**CNAG_05379 – Regucalcin, Cryptococcus neoformans [J9VZC5]**

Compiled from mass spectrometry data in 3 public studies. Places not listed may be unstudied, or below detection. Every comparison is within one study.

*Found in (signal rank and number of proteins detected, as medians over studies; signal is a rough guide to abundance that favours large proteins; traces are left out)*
- cultured cells | no. 1100 of 2700 (3 studies, 1000 to 1300)

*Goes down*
- Cryptococcus neoformans serotype A strains cultured in YPD broth; latent isolate UgCl223 vs reference strain KN99α: 2.6× (n=4)
- Cryptococcus neoformans serotype A strains cultured in YPD broth; hypervirulent isolate UgCl422 vs reference strain KN99α: 1.9× (n=4)